Title: Homo sapiens Protein kinase C-binding protein NELL1 (NELL1)

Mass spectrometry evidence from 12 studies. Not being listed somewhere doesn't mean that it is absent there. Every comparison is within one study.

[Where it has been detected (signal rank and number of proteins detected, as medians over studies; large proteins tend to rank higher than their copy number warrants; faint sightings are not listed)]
- cerebrospinal fluid: no. 710 of 1600 (2 studies, 480 to 930)
- oocytes: no. 1300 of 1900 (1 study)
- COR-L24 cells: no. 4600 of 8500 (1 study)
- iPSC-derived neural cells: no. 4800 of 8300 (1 study)

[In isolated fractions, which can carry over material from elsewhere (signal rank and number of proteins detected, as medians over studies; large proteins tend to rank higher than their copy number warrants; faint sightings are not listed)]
- HEK293 cells, culture medium: no. 86 of 1300 (1 study)
- NB-19 cells, culture medium: no. 91 of 750 (1 study)
- NCI-H2081 cells, culture medium: no. 140 of 1400 (1 study)
- Kelly cells, culture medium: no. 100 of 690 (1 study)
- HCC4018 cells, culture medium: no. 240 of 1500 (1 study)

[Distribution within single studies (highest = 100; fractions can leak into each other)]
- Kasumi-9 cells 100, RCH-ACV cells 100, COG-LL-402h cells 97, 697 cells 92, down to Kasumi-2 cells 5

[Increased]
- 14 days of differentiation (PBS) vs undifferentiated [human neural stem cells differentiated in culture for 14 days vs human neural stem cells in culture]: quantified only in PBS (n=3)
- day 5 vs day 3 of doxycycline-induced NGN3 differentiation [human NGN3-inducible iPSC-derived neurons (NGN3m line) differentiated in culture]: quantified only in Day 5 (n=3)
- large cell neuroendocrine carcinoma vs adenocarcinoma [early-stage non-small cell lung cancer tumours]: 2x (n=10)